I79_005032 DDRGK domain-containing protein 1 in Cricetulus griseus

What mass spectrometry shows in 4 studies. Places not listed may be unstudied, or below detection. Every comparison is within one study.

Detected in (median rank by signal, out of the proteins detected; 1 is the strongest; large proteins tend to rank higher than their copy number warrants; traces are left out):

CHO-K1 cells; no. 1700 of 4400 (3 studies, 1200 to 2000)
CHO-K1GS cells; no. 1900 of 4700 (1 study)

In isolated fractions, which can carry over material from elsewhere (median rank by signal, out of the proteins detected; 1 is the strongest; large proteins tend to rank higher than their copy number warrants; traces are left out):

CHO cells, subcellular fractions pooled; no. 1300 of 4600 (1 study)